Human neocortical neuroepithelial stem cells after 120 days of neuronal differentiation versus undifferentiated cells (1 to 447 of 1789)

Neuroepithelial stem (NES) cells derived from human neocortex can self-renew as progenitors or be differentiated in culture into functional cortical neurons. Here cultures differentiated for about four months are compared with undifferentiated NES cells, to capture the protein changes that accompany neuronal maturation, including the switch from glycolysis towards oxidative phosphorylation.

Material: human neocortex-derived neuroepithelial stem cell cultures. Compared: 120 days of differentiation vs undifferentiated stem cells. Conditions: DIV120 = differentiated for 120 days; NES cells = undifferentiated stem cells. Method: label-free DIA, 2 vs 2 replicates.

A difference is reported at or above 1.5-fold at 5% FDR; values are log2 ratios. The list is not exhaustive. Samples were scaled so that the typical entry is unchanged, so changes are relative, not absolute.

Of 3230 proteins compared, 941 were higher and 848 lower in “DIV120” than in “NES cells”.

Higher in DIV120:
Gene	Protein name	Log2 fold change	Replicates agreeing
CAPS	Calcyphosin	+8.8	2/2
TPPP3	Tubulin polymerization-promoting protein family member 3	+7.6	2/2
FOLR1	Folate receptor alpha	+6.8	2/2
TMEM231	Transmembrane protein 231	+6.5	2/2
GFAP	Glial fibrillary acidic protein	+6.3	2/2
MAPT	Microtubule-associated protein tau	+5.6	2/2
CALB1	Calbindin	+5.6	2/2
TUBA4A	Tubulin alpha-4A chain	+5.4	2/2
PLCXD3	PI-PLC X domain-containing protein 3	+5.4	2/2
ATP1A2	Sodium/potassium-transporting ATPase subunit alpha-2	+5.3	2/2
TPPP	Tubulin polymerization-promoting protein	+5.3	2/2
DCLK2	Serine/threonine-protein kinase DCLK2	+5.2	2/2
MAOB	Amine oxidase [flavin-containing] B	+5.2	2/2
SNTB1	Beta-1-syntrophin	+5.2	2/2
MATN2	Matrilin-2	+4.9	2/2
GPM6A	Neuronal membrane glycoprotein M6-a	+4.9	2/2
ALDH3A1	Aldehyde dehydrogenase, dimeric NADP-preferring	+4.8	2/2
SIAE	Sialate O-acetylesterase	+4.8	2/2
MAOA	Amine oxidase [flavin-containing] A	+4.8	2/2
SORBS1	Sorbin and SH3 domain-containing protein 1	+4.7	2/2
DPP7	Dipeptidyl peptidase 2	+4.6	2/2
HSD17B8	(3R)-3-hydroxyacyl-CoA dehydrogenase	+4.6	2/2
NCALD	Neurocalcin-delta	+4.5	2/2
SGSH	N-sulphoglucosamine sulphohydrolase	+4.5	2/2
LZTFL1	Leucine zipper transcription factor-like protein 1	+4.5	2/2
PI15	Peptidase inhibitor 15	+4.4	2/2
ITGA2	Integrin alpha-2	+4.4	2/2
PHYHIPL	Phytanoyl-CoA hydroxylase-interacting protein-like	+4.3	2/2
GALC	Galactocerebrosidase	+4.3	2/2
TMEM47	Transmembrane protein 47	+4.3	2/2
VAT1L	Synaptic vesicle membrane protein VAT-1 homolog-like	+4.3	2/2
GALNS	N-acetylgalactosamine-6-sulfatase	+4.2	2/2
PLPP1	Phospholipid phosphatase 1	+4.2	2/2
AGA	N(4)-(beta-N-acetylglucosaminyl)-L-asparaginase	+4.2	2/2
GDPD1	Lysophospholipase D GDPD1	+4.1	2/2
NAGA	Alpha-N-acetylgalactosaminidase	+4.1	2/2
GAA	Lysosomal alpha-glucosidase	+4.1	2/2
ALDH9A1	4-trimethylaminobutyraldehyde dehydrogenase	+4.0	2/2
PRCP	Lysosomal Pro-X carboxypeptidase	+4.0	2/2
CNRIP1	CB1 cannabinoid receptor-interacting protein 1	+3.9	2/2
NDRG2	Protein NDRG2	+3.9	2/2
CPQ	Carboxypeptidase Q	+3.9	2/2
ACSS1	Acetyl-coenzyme A synthetase 2-like, mitochondrial	+3.9	2/2
RTN1	Reticulon-1	+3.8	2/2
ANK2	Ankyrin-2	+3.8	2/2
FUCA1	Tissue alpha-L-fucosidase	+3.8	2/2
NAGLU	Alpha-N-acetylglucosaminidase	+3.8	2/2
HKDC1	Hexokinase HKDC1	+3.8	2/2
GUSB	Beta-glucuronidase	+3.8	2/2
ABAT	4-aminobutyrate aminotransferase, mitochondrial	+3.7	2/2
HTRA1	Serine protease HTRA1	+3.7	2/2
ARSA	Arylsulfatase A	+3.7	2/2
CRYL1	Lambda-crystallin homolog	+3.7	2/2
CRISPLD1	Cysteine-rich secretory protein LCCL domain-containing 1	+3.7	2/2
ALDH5A1	Succinate-semialdehyde dehydrogenase, mitochondrial	+3.7	2/2
GM2A	Ganglioside GM2 activator	+3.6	2/2
KIFBP	KIF-binding protein	+3.6	2/2
ASAH1	Acid ceramidase	+3.6	2/2
C1orf198	Uncharacterized protein C1orf198	+3.6	2/2
ADD3	Gamma-adducin	+3.6	2/2
SPATA18	Mitochondria-eating protein	+3.6	2/2
AHCYL2	Adenosylhomocysteinase 3	+3.6	2/2
PTPRA	Receptor-type tyrosine-protein phosphatase alpha	+3.5	2/2
CBR4	3-oxoacyl-[acyl-carrier-protein] reductase	+3.5	2/2
TMCC1	Transmembrane and coiled-coil domains protein 1	+3.5	2/2
SEPTIN3	Neuronal-specific septin-3	+3.4	2/2
FDXR	NADPH:adrenodoxin oxidoreductase, mitochondrial	+3.4	2/2
ACADS	Short-chain specific acyl-CoA dehydrogenase, mitochondrial	+3.3	2/2
TK2	Thymidine kinase 2, mitochondrial	+3.3	2/2
ATP1B2	Sodium/potassium-transporting ATPase subunit beta-2	+3.3	2/2
GDAP1	Ganglioside-induced differentiation-associated protein 1	+3.3	2/2
IFT172	Intraflagellar transport protein 172 homolog	+3.3	2/2
FBXW9	F-box/WD repeat-containing protein 9	+3.3	2/2
NIPSNAP3A	Protein NipSnap homolog 3A	+3.2	2/2
EPDR1	Mammalian ependymin-related protein 1	+3.2	2/2
MECP2	Methyl-CpG-binding protein 2	+3.2	2/2
RAB6B	Ras-related protein Rab-6B	+3.2	2/2
LAMP2	Lysosome-associated membrane glycoprotein 2	+3.2	2/2
FUCA2	Plasma alpha-L-fucosidase	+3.2	2/2
HIBCH	3-hydroxyisobutyryl-CoA hydrolase, mitochondrial	+3.2	2/2
GLB1	Beta-galactosidase	+3.1	2/2
IFT140	Intraflagellar transport protein 140 homolog	+3.1	2/2
GGH	Gamma-glutamyl hydrolase	+3.1	2/2
NADK2	NAD kinase 2, mitochondrial	+3.1	2/2
MPC2	Mitochondrial pyruvate carrier 2	+3.1	2/2
WDR54	WD repeat-containing protein 54	+3.1	2/2
DGLUCY	D-glutamate cyclase, mitochondrial	+3.1	2/2
TMEM65	Transmembrane protein 65	+3.1	2/2
MAN2B1	Lysosomal alpha-mannosidase	+3.1	2/2
DCLK1	Serine/threonine-protein kinase DCLK1	+3.1	2/2
SOD2	Superoxide dismutase [Mn], mitochondrial	+3.0	2/2
SYNM	Synemin	+3.0	2/2
NIPSNAP2	Protein NipSnap homolog 2	+3.0	2/2
ABHD10	Palmitoyl-protein thioesterase ABHD10, mitochondrial	+3.0	2/2
SDR39U1	Epimerase family protein SDR39U1	+3.0	2/2
MAN2B2	Epididymis-specific alpha-mannosidase	+3.0	2/2
ADD1	Alpha-adducin	+3.0	2/2
PLCD1	1-phosphatidylinositol 4,5-bisphosphate phosphodiesterase delta-1	+3.0	2/2
PURA	Transcriptional activator protein Pur-alpha	+3.0	2/2
BBS2	BBSome complex member BBS2	+2.9	2/2
TMEM256	Transmembrane protein 256	+2.9	2/2
FARP1	FERM, ARHGEF and pleckstrin domain-containing protein 1	+2.9	2/2
FAM169A	Soluble lamin-associated protein of 75 kDa	+2.9	2/2
CTSB	Cathepsin B	+2.9	2/2
DNAJB4	DnaJ homolog subfamily B member 4	+2.9	2/2
DPCD	Protein DPCD	+2.9	2/2
RHOT1	Mitochondrial Rho GTPase 1	+2.8	2/2
PTGR2	Prostaglandin reductase 2	+2.8	2/2
PLCD3	1-phosphatidylinositol 4,5-bisphosphate phosphodiesterase delta-3	+2.8	2/2
TAGLN3	Transgelin-3	+2.8	2/2
ACOT13	Acyl-coenzyme A thioesterase 13	+2.8	2/2
GNAO1	Guanine nucleotide-binding protein G(o) subunit alpha	+2.8	2/2
NAXD	ATP-dependent (S)-NAD(P)H-hydrate dehydratase	+2.8	2/2
SYNJ1	Synaptojanin-1	+2.8	2/2
SQOR	Sulfide:quinone oxidoreductase, mitochondrial	+2.8	2/2
DPYSL2	Dihydropyrimidinase-related protein 2	+2.8	2/2
D2HGDH	D-2-hydroxyglutarate dehydrogenase, mitochondrial	+2.8	2/2
CPT2	Carnitine O-palmitoyltransferase 2, mitochondrial	+2.8	2/2
SLC44A1	Choline transporter-like protein 1	+2.7	2/2
B3GLCT	Beta-1,3-glucosyltransferase	+2.7	2/2
SLC25A12	Electrogenic aspartate/glutamate antiporter SLC25A12, mitochondrial	+2.7	2/2
GMPR	GMP reductase 1	+2.7	2/2
OSCP1	Protein OSCP1	+2.7	2/2
PPOX	Protoporphyrinogen oxidase	+2.7	2/2
EPM2AIP1	EPM2A-interacting protein 1	+2.7	2/2
ALDH4A1	Delta-1-pyrroline-5-carboxylate dehydrogenase, mitochondrial	+2.7	2/2
RIDA	2-iminobutanoate/2-iminopropanoate deaminase	+2.7	2/2
IDH2	Isocitrate dehydrogenase [NADP], mitochondrial	+2.6	2/2
CTSA	Lysosomal protective protein	+2.6	2/2
SLC25A4	ADP/ATP translocase 1	+2.6	2/2
SBF2	Myotubularin-related protein 13	+2.6	2/2
ATP1B1	Sodium/potassium-transporting ATPase subunit beta-1	+2.6	2/2
TXNRD2	Thioredoxin reductase 2, mitochondrial	+2.6	2/2
ALDH6A1	Methylmalonate-semialdehyde/malonate-semialdehyde dehydrogenase [acylating], mitochondrial	+2.6	2/2
COQ5	2-methoxy-6-polyprenyl-1,4-benzoquinol methylase, mitochondrial	+2.6	2/2
APOOL	MICOS complex subunit MIC27	+2.6	2/2
SELENBP1	Methanethiol oxidase	+2.6	2/2
PSAP	Prosaposin	+2.5	2/2
NUBPL	Iron-sulfur cluster transfer protein NUBPL	+2.5	2/2
CLU	Clusterin	+2.5	2/2
BBS7	BBSome complex member BBS7	+2.5	2/2
ANTXR1	Anthrax toxin receptor 1	+2.5	2/2
RPS6KA5	Ribosomal protein S6 kinase alpha-5	+2.5	2/2
ALDOC	Fructose-bisphosphate aldolase C	+2.5	2/2
HSDL2	Hydroxysteroid dehydrogenase-like protein 2	+2.5	2/2
CDC42EP4	Cdc42 effector protein 4	+2.4	2/2
IFT122	Intraflagellar transport protein 122 homolog	+2.4	2/2
RNASET2	Ribonuclease T2	+2.4	2/2
DTNB	Dystrobrevin beta	+2.4	2/2
BDH2	Dehydrogenase/reductase SDR family member 6	+2.4	2/2
AK3	GTP:AMP phosphotransferase AK3, mitochondrial	+2.4	2/2
WDR35	WD repeat-containing protein 35	+2.4	2/2
MANBA	Beta-mannosidase	+2.4	2/2
TCTN1	Tectonic-1	+2.4	2/2
PTPMT1	Phosphatidylglycerophosphatase and protein-tyrosine phosphatase 1	+2.4	2/2
ACAD8	Isobutyryl-CoA dehydrogenase, mitochondrial	+2.4	2/2
RABL2B	Rab-like protein 2B	+2.4	2/2
CMBL	Carboxymethylenebutenolidase homolog	+2.4	2/2
MCU	Calcium uniporter protein, mitochondrial	+2.4	2/2
SORL1	Sortilin-related receptor	+2.4	2/2
DPYSL3	Dihydropyrimidinase-related protein 3	+2.4	2/2
DCAKD	Dephospho-CoA kinase domain-containing protein	+2.4	2/2
ALDH3A2	Aldehyde dehydrogenase family 3 member A2	+2.4	2/2
IVD	Isovaleryl-CoA dehydrogenase, mitochondrial	+2.4	2/2
WLS	Protein wntless homolog	+2.3	2/2
ACO2	Aconitate hydratase, mitochondrial	+2.3	2/2
HADHB	Trifunctional enzyme subunit beta, mitochondrial	+2.3	2/2
ACSF2	Medium-chain acyl-CoA ligase ACSF2, mitochondrial	+2.3	2/2
HINT2	Adenosine 5'-monophosphoramidase HINT2	+2.3	2/2
PPA2	Inorganic pyrophosphatase 2, mitochondrial	+2.3	2/2
AK1	Adenylate kinase isoenzyme 1	+2.3	2/2
PITPNM1	Membrane-associated phosphatidylinositol transfer protein 1	+2.3	2/2
PCCB	Propionyl-CoA carboxylase beta chain, mitochondrial	+2.3	2/2
PNPO	Pyridoxine-5'-phosphate oxidase	+2.3	2/2
PCCA	Propionyl-CoA carboxylase alpha chain, mitochondrial	+2.3	2/2
GBA1	Lysosomal acid glucosylceramidase	+2.3	2/2
TM7SF2	Delta(14)-sterol reductase TM7SF2	+2.3	2/2
ETFB	Electron transfer flavoprotein subunit beta	+2.3	2/2
MCCC1	Methylcrotonoyl-CoA carboxylase subunit alpha, mitochondrial	+2.3	2/2
ARHGAP5	Rho GTPase-activating protein 5	+2.3	2/2
ITGB4	Integrin beta-4	+2.3	2/2
ACYP2	Acylphosphatase-2	+2.3	2/2
SRGAP3	SLIT-ROBO Rho GTPase-activating protein 3	+2.3	2/2
CPNE2	Copine-2	+2.3	2/2
SLC25A11	Mitochondrial 2-oxoglutarate/malate carrier protein	+2.3	2/2
EPHX1	Epoxide hydrolase 1	+2.2	2/2
FCSK	L-fucose kinase	+2.2	2/2
TRIM2	Tripartite motif-containing protein 2	+2.2	2/2
APOO	MICOS complex subunit MIC26	+2.2	2/2
SLC44A2	Choline transporter-like protein 2	+2.2	2/2
ETFA	Electron transfer flavoprotein subunit alpha, mitochondrial	+2.2	2/2
REEP5	Receptor expression-enhancing protein 5	+2.2	2/2
ATAD3C	ATPase family AAA domain-containing protein 3C	+2.2	2/2
NLRX1	NLR family member X1	+2.2	2/2
CHCHD6	MICOS complex subunit MIC25	+2.2	2/2
NAXE	NAD(P)H-hydrate epimerase	+2.2	2/2
HSPA2	Heat shock-related 70 kDa protein 2	+2.2	2/2
TMEM106B	Transmembrane protein 106B	+2.2	2/2
CBR3	Carbonyl reductase [NADPH] 3	+2.2	2/2
ABCB6	ATP-binding cassette sub-family B member 6	+2.2	2/2
PLXNB1	Plexin-B1	+2.2	2/2
DECR1	2,4-dienoyl-CoA reductase [(3E)-enoyl-CoA-producing], mitochondrial	+2.1	2/2
GCSH	Glycine cleavage system H protein, mitochondrial	+2.1	2/2
FHL1	Four and a half LIM domains protein 1	+2.1	2/2
CYBRD1	Plasma membrane ascorbate-dependent reductase CYBRD1	+2.1	2/2
ATP5PB	ATP synthase peripheral stalk subunit b, mitochondrial	+2.1	2/2
NOS1AP	Carboxyl-terminal PDZ ligand of neuronal nitric oxide synthase protein	+2.1	2/2
ACADVL	Very long-chain specific acyl-CoA dehydrogenase, mitochondrial	+2.1	2/2
HADHA	Trifunctional enzyme subunit alpha, mitochondrial	+2.1	2/2
SAT2	Thialysine N-epsilon-acetyltransferase	+2.1	2/2
ISOC2	Isochorismatase domain-containing protein 2	+2.1	2/2
SLC25A18	Mitochondrial glutamate carrier 2	+2.1	2/2
HIBADH	3-hydroxyisobutyrate dehydrogenase, mitochondrial	+2.1	2/2
CLN5	Bis(monoacylglycero)phosphate synthase CLN5	+2.1	2/2
CAMK2G	Calcium/calmodulin-dependent protein kinase type II subunit gamma	+2.1	2/2
CRB2	Protein crumbs homolog 2	+2.1	2/2
ABCB7	Iron-sulfur clusters transporter ABCB7, mitochondrial	+2.1	2/2
BCS1L	Mitochondrial chaperone BCS1	+2.1	2/2
PC	Pyruvate carboxylase, mitochondrial	+2.1	2/2
THNSL1	Threonine synthase-like 1	+2.1	2/2
GNAQ	Guanine nucleotide-binding protein G(q) subunit alpha	+2.1	2/2
MAPRE3	Microtubule-associated protein RP/EB family member 3	+2.1	2/2
SNCA	Alpha-synuclein	+2.1	2/2
PRMT2	Protein arginine N-methyltransferase 2	+2.0	2/2

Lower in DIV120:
Gene name	Protein name	Log2 fold change	Replicates agreeing
SMC4	Structural maintenance of chromosomes protein 4	-5.8	2/2
MCM4	DNA replication licensing factor MCM4	-4.8	2/2
MCM6	DNA replication licensing factor MCM6	-4.7	2/2
MCAM	Cell surface glycoprotein MUC18	-4.6	2/2
PFKP	ATP-dependent 6-phosphofructokinase, platelet type	-4.6	2/2
MCM5	DNA replication licensing factor MCM5	-4.5	2/2
LPCAT2	Lysophosphatidylcholine acyltransferase 2	-4.5	2/2
CDK1	Cyclin-dependent kinase 1	-4.4	2/2
MYH14	Myosin-14	-4.2	2/2
TPM1	Tropomyosin alpha-1 chain	-4.2	2/2
ANP32D	Acidic leucine-rich nuclear phosphoprotein 32 family member D	-4.1	2/2
LRRFIP1	Leucine-rich repeat flightless-interacting protein 1	-4.0	2/2
EPHA2	Ephrin type-A receptor 2	-4.0	2/2
TNC	Tenascin	-3.8	2/2
CTPS1	CTP synthase 1	-3.7	2/2
EPHB3	Ephrin type-B receptor 3	-3.7	2/2
PDLIM7	PDZ and LIM domain protein 7	-3.7	2/2
RRM1	Ribonucleoside-diphosphate reductase large subunit	-3.6	2/2
FEN1	Flap endonuclease 1	-3.5	2/2
COL11A1	Collagen alpha-1(XI) chain	-3.5	2/2
PCNT	Pericentrin	-3.4	2/2
SH3BP4	SH3 domain-binding protein 4	-3.3	2/2
SMS	Spermine synthase	-3.3	2/2
MYH9	Myosin-9	-3.3	2/2
CORO1A	Coronin-1A	-3.3	2/2
MCM3	DNA replication licensing factor MCM3	-3.3	2/2
ZYX	Zyxin	-3.2	2/2
EHD4	EH domain-containing protein 4	-3.2	2/2
PM20D2	Xaa-Arg dipeptidase	-3.1	2/2
TPM4	Tropomyosin alpha-4 chain	-3.1	2/2
FDFT1	Squalene synthase	-3.1	2/2
ACLY	ATP-citrate synthase	-3.1	2/2
CALD1	Caldesmon	-3.0	2/2
H1-3	Histone H1.3	-3.0	2/2
CCN2	CCN family member 2	-3.0	2/2
FASN	Fatty acid synthase	-3.0	2/2
RAI14	Ankycorbin	-3.0	2/2
COL4A1	Collagen alpha-1(IV) chain	-3.0	2/2
HMGB2	High mobility group protein B2	-2.9	2/2
MCM2	DNA replication licensing factor MCM2	-2.9	2/2
FBXO47	F-box only protein 47	-2.9	2/2
CIAPIN1	Anamorsin	-2.8	2/2
PPAT	Amidophosphoribosyltransferase	-2.7	2/2
MCM7	DNA replication licensing factor MCM7	-2.7	2/2
PDCL3	Phosducin-like protein 3	-2.7	2/2
LPP	Lipoma-preferred partner	-2.7	2/2
OCIAD2	OCIA domain-containing protein 2	-2.7	2/2
UAP1	UDP-N-acetylhexosamine pyrophosphorylase	-2.6	2/2
LAMC1	Laminin subunit gamma-1	-2.6	2/2
LAMA5	Laminin subunit alpha-5	-2.6	2/2
RRBP1	Ribosome-binding protein 1	-2.6	2/2
PGM2L1	Glucose 1,6-bisphosphate synthase	-2.6	2/2
TTLL12	Tubulin--tyrosine ligase-like protein 12	-2.6	2/2
CDK6	Cyclin-dependent kinase 6	-2.6	2/2
CTSZ	Cathepsin Z	-2.6	2/2
CSRP2	Cysteine and glycine-rich protein 2	-2.5	2/2
FABP5	Fatty acid-binding protein 5	-2.5	2/2
IRS2	Insulin receptor substrate 2	-2.5	2/2
TUBB4A	Tubulin beta-4A chain	-2.5	2/2
NASP	Nuclear autoantigenic sperm protein	-2.5	2/2
NEFM	Neurofilament medium polypeptide	-2.5	2/2
VCL	Vinculin	-2.4	2/2
PCNA	Proliferating cell nuclear antigen	-2.4	2/2
COL4A2	Collagen alpha-2(IV) chain	-2.4	2/2
PMM2	Phosphomannomutase 2	-2.4	2/2
STMN1	Stathmin	-2.4	2/2
ACAT2	Acetyl-CoA acetyltransferase, cytosolic	-2.4	2/2
PNP	Purine nucleoside phosphorylase	-2.4	2/2
UPP1	Uridine phosphorylase 1	-2.4	2/2
LMCD1	LIM and cysteine-rich domains protein 1	-2.4	2/2
ARHGAP29	Rho GTPase-activating protein 29	-2.4	2/2
GNE	Bifunctional UDP-N-acetylglucosamine 2-epimerase/N-acetylmannosamine kinase	-2.4	2/2
GLS	Glutaminase kidney isoform, mitochondrial	-2.3	2/2
MVK	Mevalonate kinase	-2.3	2/2
AKAP12	A-kinase anchor protein 12	-2.3	2/2
CASP6	Caspase-6	-2.3	2/2
DNAJC9	DnaJ homolog subfamily C member 9	-2.3	2/2
BCAM	Basal cell adhesion molecule	-2.3	2/2
KPNA2	Importin subunit alpha-1	-2.3	2/2
LDHA	L-lactate dehydrogenase A chain	-2.3	2/2
MAD2L1	Mitotic spindle assembly checkpoint protein MAD2A	-2.3	2/2
SCD	Stearoyl-CoA desaturase	-2.3	2/2
BRD3	Bromodomain-containing protein 3	-2.3	2/2
EDNRB	Endothelin receptor type B	-2.2	2/2
THBS1	Thrombospondin-1	-2.2	2/2
PALLD	Palladin	-2.2	2/2
PREP	Prolyl endopeptidase	-2.2	2/2
DHCR24	Delta(24)-sterol reductase	-2.2	2/2
H1-5	Histone H1.5	-2.2	2/2
NQO1	NAD(P)H dehydrogenase [quinone] 1	-2.2	2/2
HNRNPH1	Heterogeneous nuclear ribonucleoprotein H	-2.1	2/2
NUP210	Nuclear pore membrane glycoprotein 210	-2.1	2/2
NAP1L1	Nucleosome assembly protein 1-like 1	-2.1	2/2
VLDLR	Very low-density lipoprotein receptor	-2.1	2/2
FDPS	Farnesyl pyrophosphate synthase	-2.1	2/2
HMGCS1	Hydroxymethylglutaryl-CoA synthase, cytoplasmic	-2.1	2/2
DHX29	ATP-dependent RNA helicase DHX29	-2.0	2/2
CAPG	Macrophage-capping protein	-2.0	2/2
MYLK	Myosin light chain kinase, smooth muscle	-2.0	2/2
GSPT1	Eukaryotic peptide chain release factor GTP-binding subunit ERF3A	-2.0	2/2
SLC7A5	Large neutral amino acids transporter small subunit 1	-2.0	2/2
KIF5B	Kinesin-1 heavy chain	-2.0	2/2
ARHGAP18	Rho GTPase-activating protein 18	-2.0	2/2
SNRPF	Small nuclear ribonucleoprotein F	-2.0	2/2
MFGE8	Lactadherin	-2.0	2/2
ACOT7	Cytosolic acyl coenzyme A thioester hydrolase	-2.0	2/2
PPP4R1	Serine/threonine-protein phosphatase 4 regulatory subunit 1	-2.0	2/2
NUDCD1	NudC domain-containing protein 1	-2.0	2/2
MYL6	Myosin light polypeptide 6	-2.0	2/2
MYL12A	Myosin regulatory light chain 12A	-2.0	2/2
SRRM1	Serine/arginine repetitive matrix protein 1	-2.0	2/2
MYL6B	Myosin light chain 6B	-2.0	2/2
TRIOBP	TRIO and F-actin-binding protein	-2.0	2/2
RPL19	Large ribosomal subunit protein eL19	-2.0	2/2
P3H4	Endoplasmic reticulum protein SC65	-2.0	2/2
CAP1	Adenylyl cyclase-associated protein 1	-2.0	2/2
LRRC40	Leucine-rich repeat-containing protein 40	-2.0	2/2
SLC1A4	Neutral amino acid transporter A	-2.0	2/2
AHNAK	Neuroblast differentiation-associated protein AHNAK	-2.0	2/2
LCLAT1	Lysocardiolipin acyltransferase 1	-2.0	2/2
COLGALT1	Procollagen galactosyltransferase 1	-2.0	2/2
NPEPL1	Probable aminopeptidase NPEPL1	-1.9	2/2
ACSL4	Long-chain-fatty-acid--CoA ligase 4	-1.9	2/2
UBE2K	Ubiquitin-conjugating enzyme E2 K	-1.9	2/2
PHLPP1	PH domain leucine-rich repeat-containing protein phosphatase 1	-1.9	2/2
KLC1	Kinesin light chain 1	-1.9	2/2
LMOD1	Leiomodin-1	-1.9	2/2
EVL	Ena/VASP-like protein	-1.9	2/2
UNC45A	Protein unc-45 homolog A	-1.9	2/2
LGALS1	Galectin-1	-1.9	2/2
G6PD	Glucose-6-phosphate 1-dehydrogenase	-1.9	2/2
PLOD1	Procollagen-lysine,2-oxoglutarate 5-dioxygenase 1	-1.9	2/2
ACTN1	Alpha-actinin-1	-1.9	2/2
LMNB1	Lamin-B1	-1.9	2/2
PGP	Glycerol-3-phosphate phosphatase	-1.9	2/2
HARS1	Histidine--tRNA ligase, cytoplasmic	-1.9	2/2
TES	Testin	-1.9	2/2
RTN4	Reticulon-4	-1.9	2/2
SRRM2	Serine/arginine repetitive matrix protein 2	-1.9	2/2
DRG1	Developmentally-regulated GTP-binding protein 1	-1.9	2/2
RCC2	Protein RCC2	-1.9	2/2
ITGB5	Integrin beta-5	-1.8	2/2
GFPT1	Glutamine--fructose-6-phosphate aminotransferase [isomerizing] 1	-1.8	2/2
PYCR2	Pyrroline-5-carboxylate reductase 2	-1.8	2/2
RSU1	Ras suppressor protein 1	-1.8	2/2
PFN1	Profilin-1	-1.8	2/2
IRGQ	Immunity-related GTPase family Q protein	-1.8	2/2
TPT1	Translationally-controlled tumor protein	-1.8	2/2
LNPEP	Leucyl-cystinyl aminopeptidase	-1.8	2/2
IPO5	Importin-5	-1.8	2/2
LAMB2	Laminin subunit beta-2	-1.8	2/2
TMPO	Lamina-associated polypeptide 2, isoforms beta/gamma	-1.8	2/2
SPTLC2	Serine palmitoyltransferase 2	-1.8	2/2
UGDH	UDP-glucose 6-dehydrogenase	-1.8	2/2
OLFML2A	Olfactomedin-like protein 2A	-1.8	2/2
VASP	Vasodilator-stimulated phosphoprotein	-1.8	2/2
FABP7	Fatty acid-binding protein, brain	-1.8	2/2
HNRNPAB	Heterogeneous nuclear ribonucleoprotein A/B	-1.8	2/2
MAP4K3	Mitogen-activated protein kinase kinase kinase kinase 3	-1.7	2/2
TXNDC5	Thioredoxin domain-containing protein 5	-1.7	2/2
HSPB1	Heat shock protein beta-1	-1.7	2/2
AGRN	Agrin	-1.7	2/2
PTPRE	Receptor-type tyrosine-protein phosphatase epsilon	-1.7	2/2
ELOVL1	Very long chain fatty acid elongase 1	-1.7	2/2
SACS	Sacsin	-1.7	2/2
DDX56	Probable ATP-dependent RNA helicase DDX56	-1.7	2/2
PLOD3	Multifunctional procollagen lysine hydroxylase and glycosyltransferase LH3	-1.7	2/2
MAPKAPK2	MAP kinase-activated protein kinase 2	-1.7	2/2
AGPS	Alkyldihydroxyacetonephosphate synthase, peroxisomal	-1.7	2/2
NUDT4B	Diphosphoinositol polyphosphate phosphohydrolase NUDT4B	-1.7	2/2
AS3MT	Arsenite methyltransferase	-1.7	2/2
GCA	Grancalcin	-1.7	2/2
SBF1	Myotubularin-related protein 5	-1.7	2/2
NUDT4	Diphosphoinositol polyphosphate phosphohydrolase 2	-1.7	2/2
RANGAP1	Ran GTPase-activating protein 1	-1.7	2/2
LSS	Lanosterol synthase	-1.6	2/2
COL6A2	Collagen alpha-2(VI) chain	-1.6	2/2
ARFGEF1	Brefeldin A-inhibited guanine nucleotide-exchange protein 1	-1.6	2/2
RB1	Retinoblastoma-associated protein	-1.6	2/2
EIF4A1	Eukaryotic initiation factor 4A-I	-1.6	2/2
IGFBP2	Insulin-like growth factor-binding protein 2	-1.6	2/2
FADS2	Acyl-CoA 6-desaturase	-1.6	2/2
MRTO4	mRNA turnover protein 4 homolog	-1.6	2/2
LAMB1	Laminin subunit beta-1	-1.6	2/2
FAM50A	Protein FAM50A	-1.6	2/2
OXSR1	Serine/threonine-protein kinase OSR1	-1.6	2/2
GFPT2	Glutamine--fructose-6-phosphate aminotransferase [isomerizing] 2	-1.6	2/2
HAT1	Histone acetyltransferase type B catalytic subunit	-1.6	2/2
DDX21	Nucleolar RNA helicase 2	-1.6	2/2
GLRX3	Glutaredoxin-3	-1.6	2/2
IQGAP3	Ras GTPase-activating-like protein IQGAP3	-1.6	2/2
RCC1	Regulator of chromosome condensation	-1.6	2/2
SHMT1	Serine hydroxymethyltransferase, cytosolic	-1.6	2/2
MVD	Diphosphomevalonate decarboxylase	-1.6	2/2
HPRT1	Hypoxanthine-guanine phosphoribosyltransferase	-1.6	2/2
PAICS	Bifunctional phosphoribosylaminoimidazole carboxylase/phosphoribosylaminoimidazole succinocarboxamide synthetase	-1.6	2/2
KHDRBS3	KH domain-containing, RNA-binding, signal transduction-associated protein 3	-1.6	2/2
PDXDC2P	Putative pyridoxal-dependent decarboxylase domain-containing protein 2	-1.6	2/2
CAP2	Adenylyl cyclase-associated protein 2	-1.6	2/2
CDK2	Cyclin-dependent kinase 2	-1.6	2/2
INA	Alpha-internexin	-1.5	2/2
ACACB	Acetyl-CoA carboxylase 2	-1.5	2/2
YBX1	Y-box-binding protein 1	-1.5	2/2
MDC1	Mediator of DNA damage checkpoint protein 1	-1.5	2/2
RAP1GDS1	Rap1 GTPase-GDP dissociation stimulator 1	-1.5	2/2
CNN3	Calponin-3	-1.5	2/2
ACACA	Acetyl-CoA carboxylase 1	-1.5	2/2
CSE1L	Exportin-2	-1.5	2/2
CHLSN	Protein cholesin	-1.5	2/2
SYAP1	Synapse-associated protein 1	-1.5	2/2
BAG3	BAG family molecular chaperone regulator 3	-1.5	2/2
P4HA2	Prolyl 4-hydroxylase subunit alpha-2	-1.5	2/2
EPHB1	Ephrin type-B receptor 1	-1.5	2/2
PREX1	Phosphatidylinositol 3,4,5-trisphosphate-dependent Rac exchanger 1 protein	-1.5	2/2
DHCR7	7-dehydrocholesterol reductase	-1.5	2/2
SF1	Splicing factor 1	-1.5	2/2
NEDD4	E3 ubiquitin-protein ligase NEDD4	-1.5	2/2
GLRX	Glutaredoxin-1	-1.5	2/2
SARS1	Serine--tRNA ligase, cytoplasmic	-1.5	2/2
NME4	Nucleoside diphosphate kinase, mitochondrial	-1.5	2/2
PAAF1	Proteasomal ATPase-associated factor 1	-1.5	2/2
RPL36AL	Ribosomal protein eL42-like	-1.5	2/2
NES	Nestin	-1.5	2/2

Proteins of DNA replication and mitosis (MCM3 to MCM6, CDK1, FEN1, SMC4, RRM1) drop strongly, as expected once cells stop dividing, and the glycolytic enzyme PFKP also falls. Among the increases are neuronal proteins such as tau (MAPT), calbindin and GPM6A alongside astrocyte markers GFAP and ATP1A2, indicating that the long-term cultures are a mix of neurons and glia.